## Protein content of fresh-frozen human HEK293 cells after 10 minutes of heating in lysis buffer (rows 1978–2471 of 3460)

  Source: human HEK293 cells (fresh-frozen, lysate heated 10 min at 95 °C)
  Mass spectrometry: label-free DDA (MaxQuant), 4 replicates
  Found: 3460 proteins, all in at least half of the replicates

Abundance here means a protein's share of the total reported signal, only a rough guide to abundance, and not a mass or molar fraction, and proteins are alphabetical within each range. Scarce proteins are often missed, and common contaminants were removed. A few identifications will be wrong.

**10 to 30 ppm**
AAAS (Aladin); AATF (Protein AATF); ABCB10 (ATP-binding cassette sub-family B member 10, mitochondrial); ABCB7 (Iron-sulfur clusters transporter ABCB7, mitochondrial); ABHD10 (Palmitoyl-protein thioesterase ABHD10, mitochondrial); ABRACL (Costars family protein ABRACL); ACACA (Acetyl-CoA carboxylase 1); ACADVL (Very long-chain specific acyl-CoA dehydrogenase, mitochondrial); ACO1 (Cytoplasmic aconitate hydratase); ACOX1 (Peroxisomal acyl-coenzyme A oxidase 1).
ADH5 (Alcohol dehydrogenase class-3); ADISSP (Adipose-secreted signaling protein); ADRM1 (Proteasomal ubiquitin receptor ADRM1); AFDN (Afadin); AGL (Glycogen debranching enzyme); AK3 (GTP:AMP phosphotransferase AK3, mitochondrial); AKAP17A (A-kinase anchor protein 17A); ALDH16A1 (Aldehyde dehydrogenase family 16 member A1); ALG8 (Dolichyl pyrophosphate Glc1Man9GlcNAc2 alpha-1,3-glucosyltransferase); ANKLE2 (Ankyrin repeat and LEM domain-containing protein 2).
AP3S1 (AP-3 complex subunit sigma-1); APP (Amyloid-beta precursor protein); ARFGAP1 (ADP-ribosylation factor GTPase-activating protein 1); ARFIP1 (Arfaptin-1); ARHGAP17 (Rho GTPase-activating protein 17); ARHGEF7 (Rho guanine nucleotide exchange factor 7); ARIH1 (E3 ubiquitin-protein ligase ARIH1); ARMT1 (Damage-control phosphatase ARMT1); ASAH1 (Acid ceramidase); ASCC1 (Activating signal cointegrator 1 complex subunit 1).
ASF1A (Histone chaperone ASF1A); ASS1 (Argininosuccinate synthase); ATF7IP (Activating transcription factor 7-interacting protein 1); ATOX1 (Copper transport protein ATOX1); ATP5ME (ATP synthase F(0) complex subunit e, mitochondrial); ATP6AP1 (V-type proton ATPase subunit S1); ATP6V0D1 (V-type proton ATPase subunit d 1); ATP6V1C1 (V-type proton ATPase subunit C 1); ATP6V1D (V-type proton ATPase subunit D); ATP6V1F (V-type proton ATPase subunit F).
ATP6V1H (V-type proton ATPase subunit H); ATXN2 (Ataxin-2); AUP1 (Lipid droplet-regulating VLDL assembly factor AUP1); AURKB (Aurora kinase B); BAG3 (BAG family molecular chaperone regulator 3); BAX (Apoptosis regulator BAX); BAZ1A (Bromodomain adjacent to zinc finger domain protein 1A); BCAP29 (B-cell receptor-associated protein 29); BRCC3 (Lys-63-specific deubiquitinase BRCC36); BRD3 (Bromodomain-containing protein 3).
BRI3BP (BRI3-binding protein); BTAF1 (TATA-binding protein-associated factor 172); BUD31 (Protein BUD31 homolog); C11orf98 (Uncharacterized protein C11orf98); C8orf33 (UPF0488 protein C8orf33); C9orf78 (Splicing factor C9orf78); CADM1 (Cell adhesion molecule 1); CAMK2D (Calcium/calmodulin-dependent protein kinase type II subunit delta); CASK (Peripheral plasma membrane protein CASK); CAST (Calpastatin).
CC2D1A (Coiled-coil and C2 domain-containing protein 1A); CCDC12 (Coiled-coil domain-containing protein 12); CCDC137 (Coiled-coil domain-containing protein 137); CCDC43 (Coiled-coil domain-containing protein 43); CCDC51 (Mitochondrial potassium channel); CCDC97 (Coiled-coil domain-containing protein 97); CCNT1 (Cyclin-T1); CD47 (Leukocyte surface antigen CD47); CDC16 (Cell division cycle protein 16 homolog); CDC27 (Cell division cycle protein 27 homolog).
CDK5RAP3 (CDK5 regulatory subunit-associated protein 3); CDK6 (Cyclin-dependent kinase 6); CDK9 (Cyclin-dependent kinase 9); CDKN2AIP (CDKN2A-interacting protein); CELF2 (CUGBP Elav-like family member 2); CEP170 (Centrosomal protein of 170 kDa); CFAP298 (Cilia- and flagella-associated protein 298); CHMP4A (Charged multivesicular body protein 4a); CIAO1 (Probable cytosolic iron-sulfur protein assembly protein CIAO1); CKS2 (Cyclin-dependent kinases regulatory subunit 2).
CLPTM1L (Lipid scramblase CLPTM1L); CMAS (N-acylneuraminate cytidylyltransferase); CMC1 (COX assembly mitochondrial protein homolog); CMC2 (COX assembly mitochondrial protein 2 homolog); CNN2 (Calponin-2); CNOT2 (CCR4-NOT transcription complex subunit 2); CNOT3 (CCR4-NOT transcription complex subunit 3); CNOT9 (CCR4-NOT transcription complex subunit 9); COA4 (Cytochrome c oxidase assembly factor 4 homolog, mitochondrial); COA7 (Cytochrome c oxidase assembly factor 7).
COMT (Catechol O-methyltransferase); COPS7A (COP9 signalosome complex subunit 7a); COPS8 (COP9 signalosome complex subunit 8); COQ8A (Atypical kinase COQ8A, mitochondrial); CPPED1 (Serine/threonine-protein phosphatase CPPED1); CPSF1 (Cleavage and polyadenylation specificity factor subunit 1); CPSF3 (Cleavage and polyadenylation specificity factor subunit 3); CPT2 (Carnitine O-palmitoyltransferase 2, mitochondrial); CRABP2 (Cellular retinoic acid-binding protein 2); CRELD2 (Protein disulfide isomerase CRELD2).
CRK (Adapter molecule crk); CSNK1A1 (Casein kinase I isoform alpha); CSNK1E/CSNK1D (Casein kinase I isoform epsilon); CSTF2T (Cleavage stimulation factor subunit 2 tau variant); CTBP1 (C-terminal-binding protein 1); CTDSPL2 (CTD small phosphatase-like protein 2); CTSC (Dipeptidyl peptidase 1); CTTNBP2NL (CTTNBP2 N-terminal-like protein); CWC27 (Spliceosome-associated protein CWC27 homolog); DAP3 (Small ribosomal subunit protein mS29).
DDI2 (Protein DDI1 homolog 2); DDX10 (Probable ATP-dependent RNA helicase DDX10); DDX52 (Probable ATP-dependent RNA helicase DDX52); DFFA (DNA fragmentation factor subunit alpha); DHPS (Deoxyhypusine synthase); DHX29 (ATP-dependent RNA helicase DHX29); DHX36 (ATP-dependent DNA/RNA helicase DHX36); DIDO1 (Death-inducer obliterator 1); DNAJA3 (DnaJ homolog subfamily A member 3, mitochondrial); DNAJC5 (DnaJ homolog subfamily C member 5).
DPCD (Protein DPCD); DPY30 (Protein dpy-30 homolog); DRG2 (Developmentally-regulated GTP-binding protein 2); DSG2 (Desmoglein-2); ECD (Protein ecdysoneless homolog); EGLN1 (Egl nine homolog 1); EHD1 (EH domain-containing protein 1); EHD4 (EH domain-containing protein 4); EIF2A (Eukaryotic translation initiation factor 2A); EIF2B3 (Translation initiation factor eIF2B subunit gamma).
EIF2B4 (Translation initiation factor eIF2B subunit delta); ELOVL1 (Very long chain fatty acid elongase 1); ELP1 (Elongator complex protein 1); EMC10 (ER membrane protein complex subunit 10); ENO2 (Gamma-enolase); EPS15 (Epidermal growth factor receptor substrate 15); EPS15L1 (Epidermal growth factor receptor substrate 15-like 1); ERLIN1 (Erlin-1); ESF1 (ESF1 homolog); ESYT2 (Extended synaptotagmin-2).
EXOC4 (Exocyst complex component 4); EXOSC1 (Exosome complex component CSL4); EXOSC3 (Exosome complex component RRP40); EXOSC5 (Exosome complex component RRP46); EXOSC8 (Exosome complex component RRP43); EXOSC9 (Exosome complex component RRP45); FAHD1 (Oxaloacetate tautomerase FAHD1, mitochondrial); FAM162A (Protein FAM162A); FAM98A (Protein FAM98A); FAR1 (Fatty acyl-CoA reductase 1).
FECH (Ferrochelatase, mitochondrial); FHL3 (Four and a half LIM domains protein 3); FIP1L1 (Pre-mRNA 3'-end-processing factor FIP1); FKBP11 (Peptidyl-prolyl cis-trans isomerase FKBP11); FOXC1 (Forkhead box protein C1); FOXK1 (Forkhead box protein K1); FTL (Ferritin light chain); GALK1 (Galactokinase); GEMIN6 (Gem-associated protein 6); GINS4 (DNA replication complex GINS protein SLD5).
GIPC1 (PDZ domain-containing protein GIPC1); GIT1 (ARF GTPase-activating protein GIT1); GNAI2 (Guanine nucleotide-binding protein G(i) subunit alpha-2); GNS (N-acetylglucosamine-6-sulfatase); GOLGB1 (Golgin subfamily B member 1); GOLIM4 (Golgi integral membrane protein 4); GOSR1 (Golgi SNAP receptor complex member 1); GPHN (Gephyrin); GPKOW (G-patch domain and KOW motifs-containing protein); GRHPR (Glyoxylate reductase/hydroxypyruvate reductase).
GRWD1 (Glutamate-rich WD repeat-containing protein 1); GSS (Glutathione synthetase); GSTK1 (Glutathione S-transferase kappa 1); GSTM3 (Glutathione S-transferase Mu 3); GSTP1 (Glutathione S-transferase P); GTF3C1 (General transcription factor 3C polypeptide 1); GUK1 (Guanylate kinase); H3C1/H3-4/H3-5 (Histone H3.1); HACL1 (2-hydroxyacyl-CoA lyase 1); HDHD5 (Haloacid dehalogenase-like hydrolase domain-containing 5).
HEXA (Beta-hexosaminidase subunit alpha); HEXIM1 (Protein HEXIM1); HIKESHI (Protein Hikeshi); HOXA10 (Homeobox protein Hox-A10); HYPK (Huntingtin-interacting protein K); IDI1 (Isopentenyl-diphosphate Delta-isomerase 1); IKBIP (Inhibitor of nuclear factor kappa-B kinase-interacting protein); IMP4 (U3 small nucleolar ribonucleoprotein protein IMP4); IMPA1 (Inositol monophosphatase 1); INF2 (Inverted formin-2).
INTS14 (Integrator complex subunit 14); IPO8 (Importin-8); ISOC1 (Isochorismatase domain-containing protein 1); IST1 (IST1 homolog); ISY1 (Pre-mRNA-splicing factor ISY1 homolog); IWS1 (Protein IWS1 homolog); KDM3B (Lysine-specific demethylase 3B); KGD4 (Alpha-ketoglutarate dehydrogenase component 4); KIFBP (KIF-binding protein); LAMTOR2 (Ragulator complex protein LAMTOR2).
LARP4B (La-related protein 4B); LARP7 (La-related protein 7); LCMT1 (Leucine carboxyl methyltransferase 1); LEMD2 (LEM domain-containing protein 2); LEO1 (RNA polymerase-associated protein LEO1); LIMS1 (LIM and senescent cell antigen-like-containing domain protein 1); LIN28B (Protein lin-28 homolog B); LLGL1 (Lethal(2) giant larvae protein homolog 1); LNPK (Endoplasmic reticulum junction formation protein lunapark); LPCAT3 (Lysophospholipid acyltransferase 5).
LRBA (LPS responsive beige-like anchor protein); LSM7 (U6 snRNA-associated Sm-like protein LSm7); LSR (Lipolysis-stimulated lipoprotein receptor); LYPLA1 (Acyl-protein thioesterase 1); LYRM2 (LYR motif-containing protein 2); MAPK3 (Mitogen-activated protein kinase 3); MBD3 (Methyl-CpG-binding domain protein 3); MCAT (Malonyl-CoA-acyl carrier protein transacylase, mitochondrial); MEAF6 (Chromatin modification-related protein MEAF6); MECP2 (Methyl-CpG-binding protein 2).
MED29 (Mediator of RNA polymerase II transcription subunit 29); MGST1 (Microsomal glutathione S-transferase 1); MIA3 (Transport and Golgi organization protein 1 homolog); MICU2 (Calcium uptake protein 2, mitochondrial); MKRN2 (E3 ubiquitin-protein ligase makorin-2); MLF2 (Myeloid leukemia factor 2); MLKL (Mixed lineage kinase domain-like protein); MLLT11 (Protein AF1q); MMAB (Corrinoid adenosyltransferase MMAB); MMTAG2 (Multiple myeloma tumor-associated protein 2).
MON2 (Protein MON2 homolog); MORF4L1 (Mortality factor 4-like protein 1); MORF4L2 (Mortality factor 4-like protein 2); MPHOSPH10 (U3 small nucleolar ribonucleoprotein protein MPP10); MPHOSPH6 (M-phase phosphoprotein 6); MRPL14 (Large ribosomal subunit protein uL14m); MRPL16 (Large ribosomal subunit protein uL16m); MRPL17 (Large ribosomal subunit protein bL17m); MRPL3 (Large ribosomal subunit protein uL3m); MRPL32 (Large ribosomal subunit protein bL32m).
MRPL34 (Large ribosomal subunit protein bL34m); MRPL39 (Large ribosomal subunit protein mL39); MRPL41 (Large ribosomal subunit protein mL41); MRPL44 (Large ribosomal subunit protein mL44); MRPL45 (Large ribosomal subunit protein mL45); MRPL46 (Large ribosomal subunit protein mL46); MRPL47 (Large ribosomal subunit protein uL29m); MRPL48 (Large ribosomal subunit protein mL48); MRPL50 (Large ribosomal subunit protein mL50); MRPS15 (Small ribosomal subunit protein uS15m).
MRPS16 (Small ribosomal subunit protein bS16m); MRPS17 (Small ribosomal subunit protein uS17m); MRPS18A (Large ribosomal subunit protein mL66); MRPS18B (Small ribosomal subunit protein mS40); MRPS25 (Small ribosomal subunit protein mS25); MRPS28 (Small ribosomal subunit protein bS1m); MRPS31 (Small ribosomal subunit protein mS31); MT-ATP6 (ATP synthase F(0) complex subunit a); MTX2 (Metaxin-2); MYO1B (Unconventional myosin-Ib).
MYO1C (Unconventional myosin-Ic); NAA20 (N-alpha-acetyltransferase 20); NADK2 (NAD kinase 2, mitochondrial); NAXE (NAD(P)H-hydrate epimerase); NCAM1 (Neural cell adhesion molecule 1); NCAPD3 (Condensin-2 complex subunit D3); NCBP2 (Nuclear cap-binding protein subunit 2); NDRG3 (Protein NDRG3); NDUFA12 (NADH dehydrogenase [ubiquinone] 1 alpha subcomplex subunit 12); NDUFB1 (NADH dehydrogenase [ubiquinone] 1 beta subcomplex subunit 1).
NDUFB3 (NADH dehydrogenase [ubiquinone] 1 beta subcomplex subunit 3); NDUFB4 (NADH dehydrogenase [ubiquinone] 1 beta subcomplex subunit 4); NDUFC2/NDUFC2-KCTD14 (NADH dehydrogenase [ubiquinone] 1 subunit C2); NDUFS5 (NADH dehydrogenase [ubiquinone] iron-sulfur protein 5); NDUFS8 (NADH dehydrogenase [ubiquinone] iron-sulfur protein 8, mitochondrial); NEDD8 (Ubiquitin-like protein NEDD8); NFS1 (Cysteine desulfurase); NGDN (Neuroguidin); NIBAN2 (Protein Niban 2); NIF3L1 (NIF3-like protein 1).
NIPBL (Nipped-B-like protein); NLN (Neurolysin, mitochondrial); NMD3 (60S ribosomal export protein NMD3); NOL11 (Nucleolar protein 11); NOL7 (U3 small nucleolar RNA-associated protein NOL7); NOSIP (Nitric oxide synthase-interacting protein); NSD2 (Histone-lysine N-methyltransferase NSD2); NTMT1 (N-terminal Xaa-Pro-Lys N-methyltransferase 1); NUCB2 (Nucleobindin-2); NUDCD3 (NudC domain-containing protein 3).
NUDT12 (NAD-capped RNA hydrolase NUDT12); NUP62 (Nuclear pore glycoprotein p62); NXF1 (Nuclear RNA export factor 1); OCIAD2 (OCIA domain-containing protein 2); OGFOD1 (Prolyl 3-hydroxylase OGFOD1); OGFR (Opioid growth factor receptor); ORC4 (Origin recognition complex subunit 4); OSBPL8 (Oxysterol-binding protein-related protein 8); OSGEP (tRNA N6-adenosine threonylcarbamoyltransferase); OTUD5 (OTU domain-containing protein 5).
OXA1L (Mitochondrial inner membrane protein OXA1L); PAPOLA (Poly(A) polymerase alpha); PAWR (PRKC apoptosis WT1 regulator protein); PAXBP1 (PAX3- and PAX7-binding protein 1); PBDC1 (Protein PBDC1); PCYOX1 (Prenylcysteine oxidase 1); PDCD10 (Programmed cell death protein 10); PDCD2L (Programmed cell death protein 2-like); PDHX (Pyruvate dehydrogenase protein X component, mitochondrial); PDXDC1 (Pyridoxal-dependent decarboxylase domain-containing protein 1).
PEX14 (Peroxisomal membrane protein PEX14); PEX19 (Peroxisomal biogenesis factor 19); PIH1D1 (PIH1 domain-containing protein 1); PITPNA (Phosphatidylinositol transfer protein alpha isoform); PKN2 (Serine/threonine-protein kinase N2); PLBD2 (Putative phospholipase B-like 2); PLD3 (5'-3' exonuclease PLD3); PLK1 (Serine/threonine-protein kinase PLK1); PLS1 (Plastin-1); PML (Protein PML).
PMM2 (Phosphomannomutase 2); PNPO (Pyridoxine-5'-phosphate oxidase); POFUT1 (GDP-fucose protein O-fucosyltransferase 1); POGLUT3 (Protein O-glucosyltransferase 3); POGZ (Pogo transposable element with ZNF domain); POLA1 (DNA polymerase alpha catalytic subunit); POLD1 (DNA polymerase delta catalytic subunit); POLR1E (DNA-directed RNA polymerase I subunit RPA49); POLR1G (DNA-directed RNA polymerase I subunit RPA34); POLR2C (DNA-directed RNA polymerase II subunit RPB3).
POLR2I (DNA-directed RNA polymerase II subunit RPB9); POLR2L (DNA-directed RNA polymerases I, II, and III subunit RPABC5); POP1 (Ribonucleases P/MRP protein subunit POP1); PPHLN1 (Periphilin-1); PPIE (Peptidyl-prolyl cis-trans isomerase E); PPM1A (Protein phosphatase 1A); PPP1R2/PPP1R2B (Protein phosphatase inhibitor 2); PPP1R7 (Protein phosphatase 1 regulatory subunit 7); PPP1R8 (Nuclear inhibitor of protein phosphatase 1); PPP4R2 (Serine/threonine-protein phosphatase 4 regulatory subunit 2).
PPWD1 (Peptidylprolyl isomerase domain and WD repeat-containing protein 1); PRAF2 (PRA1 family protein 2); PRC1 (Protein regulator of cytokinesis 1); PRCP (Lysosomal Pro-X carboxypeptidase); PRIM1 (DNA primase small subunit); PRIM2 (DNA primase large subunit); PRKAR1A (cAMP-dependent protein kinase type I-alpha regulatory subunit); PRKCA (Protein kinase C alpha type); PRMT3 (Protein arginine N-methyltransferase 3); PRPSAP2 (Phosphoribosyl pyrophosphate synthase-associated protein 2).
PSMG2 (Proteasome assembly chaperone 2); PSPH (Phosphoserine phosphatase); PTCD1 (Pentatricopeptide repeat-containing protein 1, mitochondrial); PTGES2 (Prostaglandin E synthase 2); PTP4A1 (Protein tyrosine phosphatase type IVA 1); PURB (Transcriptional regulator protein Pur-beta); PUS1 (Pseudouridylate synthase 1 homolog); PVR (Poliovirus receptor); PYM1 (Partner of Y14 and mago); QSOX2 (Sulfhydryl oxidase 2).
RAB1A (Ras-related protein Rab-1A); RAB3GAP2 (Rab3 GTPase-activating protein non-catalytic subunit); RAB9A (Ras-related protein Rab-9A); RACGAP1 (Rac GTPase-activating protein 1); RANBP9 (Ran-binding protein 9); RAP2C (Ras-related protein Rap-2c); RB1 (Retinoblastoma-associated protein); RBFOX2 (RNA binding protein fox-1 homolog); RBM12B (RNA-binding protein 12B); RBX1 (E3 ubiquitin-protein ligase RBX1).
RCL1 (RNA 3'-terminal phosphate cyclase-like protein); RFC1 (Replication factor C subunit 1); RHOG (Rho-related GTP-binding protein RhoG); RIMOC1 (RAB7A-interacting MON1-CCZ1 complex subunit 1); RNASEH2A (Ribonuclease H2 subunit A); RNASEH2B (Ribonuclease H2 subunit B); RPRD1A (Regulation of nuclear pre-mRNA domain-containing protein 1A); RRAS2 (Ras-related protein R-Ras2); RRP7A (Ribosomal RNA-processing protein 7 homolog A); RRP8 (Ribosomal RNA-processing protein 8).
RSL24D1 (Probable ribosome biogenesis protein RLP24); RSRC2 (Arginine/serine-rich coiled-coil protein 2); RTCA (RNA 3'-terminal phosphate cyclase); RTF1 (RNA polymerase-associated protein RTF1 homolog); S100A10 (Protein S100-A10); SAMD4B (Protein Smaug homolog 2); SCAF1 (Splicing factor, arginine/serine-rich 19); SCAMP4 (Secretory carrier-associated membrane protein 4); SCARB1 (Scavenger receptor class B member 1); SCD5 (Stearoyl-CoA desaturase 5).
SCFD1 (Sec1 family domain-containing protein 1); SCO1 (Protein SCO1 homolog, mitochondrial); SCPEP1 (Retinoid-inducible serine carboxypeptidase); SCRIB (Protein scribble homolog); SEC16A (Protein transport protein Sec16A); SEPHS1 (Selenide, water dikinase 1); SEPTIN8 (Septin-8); SERF2 (Small EDRK-rich factor 2); SH3BGRL (Adapter SH3BGRL); SH3BGRL3 (SH3 domain-binding glutamic acid-rich-like protein 3).
SHMT1 (Serine hydroxymethyltransferase, cytosolic); SKIC3 (Superkiller complex protein 3); SLC19A1 (Reduced folate transporter); SLC29A1 (Equilibrative nucleoside transporter 1); SLC35A4 (SLC35A4 upstream open reading frame protein); SLC4A1AP (Kanadaptin); SLFN11 (Schlafen family member 11); SLX9 (Ribosome biogenesis protein SLX9 homolog); SMARCD1 (SWI/SNF-related matrix-associated actin-dependent regulator of chromatin subfamily D member 1); SMARCD2 (SWI/SNF-related matrix-associated actin-dependent regulator of chromatin subfamily D member 2).
SNAP29 (Synaptosomal-associated protein 29); SNCA (Alpha-synuclein); SNTB2 (Beta-2-syntrophin); SNX12 (Sorting nexin-12); SPEN (Msx2-interacting protein); SRA1 (Steroid receptor RNA activator 1); SREK1 (Splicing regulatory glutamine/lysine-rich protein 1); SRP19 (Signal recognition particle 19 kDa protein); SRSF4 (Serine/arginine-rich splicing factor 4); SSR1 (Translocon-associated protein subunit alpha).
SSU72 (RNA polymerase II subunit A C-terminal domain phosphatase SSU72); STAM (Signal transducing adapter molecule 1); STT3B (Dolichyl-diphosphooligosaccharide--protein glycosyltransferase subunit STT3B); SUCLG2 (Succinate--CoA ligase [GDP-forming] subunit beta, mitochondrial); SUGP2 (SURP and G-patch domain-containing protein 2); SUMF2 (Inactive C-alpha-formylglycine-generating enzyme 2); SUN1 (SUN domain-containing protein 1); TACC3 (Transforming acidic coiled-coil-containing protein 3); TBC1D15 (TBC1 domain family member 15); TBL1XR1/TBL1Y/TBL1X (F-box-like/WD repeat-containing protein TBL1XR1).
TERF2 (Telomeric repeat-binding factor 2); TFCP2 (Alpha-globin transcription factor CP2); TFIP11 (Tuftelin-interacting protein 11); THOC5 (THO complex subunit 5); THOC7 (THO complex subunit 7); TIAL1 (Nucleolysin TIAR); TIGAR (Fructose-2,6-bisphosphatase TIGAR); TIMM10 (Mitochondrial import inner membrane translocase subunit Tim10); TIMM23/TIMM23B (Mitochondrial import inner membrane translocase subunit Tim23); TIMM9 (Mitochondrial import inner membrane translocase subunit Tim9).
TIMMDC1 (Complex I assembly factor TIMMDC1, mitochondrial); TJP2 (Tight junction protein 2); TM9SF2 (Transmembrane 9 superfamily member 2); TMED7 (Transmembrane emp24 domain-containing protein 7); TMEM109 (Voltage-gated monoatomic cation channel TMEM109); TMEM201 (Transmembrane protein 201); TMEM214 (Transmembrane protein 214); TMEM9 (Proton-transporting V-type ATPase complex assembly regulator TMEM9); TMEM97 (Sigma intracellular receptor 2); TOE1 (Target of EGR1 protein 1).
TOX4 (TOX high mobility group box family member 4); TRAFD1 (TRAF-type zinc finger domain-containing protein 1); TRIP6 (Thyroid receptor-interacting protein 6); TRMT6 (tRNA (adenine(58)-N(1))-methyltransferase non-catalytic subunit TRM6); TSG101 (Tumor susceptibility gene 101 protein); TSNAX (Translin-associated protein X); TSR2 (Pre-rRNA-processing protein TSR2 homolog); TUBA1C (Tubulin alpha-1C chain); TUBGCP2 (Gamma-tubulin complex component 2); TXN2 (Thioredoxin, mitochondrial).
TXNDC9 (Thioredoxin domain-containing protein 9); UBA3 (NEDD8-activating enzyme E1 catalytic subunit); UBA6 (Ubiquitin-like modifier-activating enzyme 6); UBAP2 (Ubiquitin-associated protein 2); UBE2A (Ubiquitin-conjugating enzyme E2 A); UBE2C (Ubiquitin-conjugating enzyme E2 C); UBE2D3 (Ubiquitin-conjugating enzyme E2 D3); UBE2G1 (Ubiquitin-conjugating enzyme E2 G1); UQCC1 (Ubiquinol-cytochrome c reductase complex assembly factor 1); UROD (Uroporphyrinogen decarboxylase).
USP11 (Ubiquitin carboxyl-terminal hydrolase 11); UTP6 (U3 small nucleolar RNA-associated protein 6 homolog); UTRN (Utrophin); VAMP7 (Vesicle-associated membrane protein 7); VAMP8 (Vesicle-associated membrane protein 8); VPS16 (Vacuolar protein sorting-associated protein 16 homolog); VPS4A (Vacuolar protein sorting-associated protein 4A); VTI1B (Vesicle transport through interaction with t-SNAREs homolog 1B); WAC (WW domain-containing adapter protein with coiled-coil); WDR11 (WD repeat-containing protein 11).
WDR33 (pre-mRNA 3' end processing protein WDR33); WDR44 (WD repeat-containing protein 44); WDR74 (WD repeat-containing protein 74); WTAP (Pre-mRNA-splicing regulator WTAP); YEATS4 (YEATS domain-containing protein 4); YME1L1 (ATP-dependent zinc metalloprotease YME1L1); YTHDC1 (YTH domain-containing protein 1); YTHDC2 (3'-5' RNA helicase YTHDC2); ZC3H13 (Zinc finger CCCH domain-containing protein 13); ZC3H4 (Zinc finger CCCH domain-containing protein 4).
ZMYM4 (Zinc finger MYM-type protein 4); ZNF512 (Zinc finger protein 512); ZNF703 (Zinc finger protein 703); ZPR1 (Zinc finger protein ZPR1).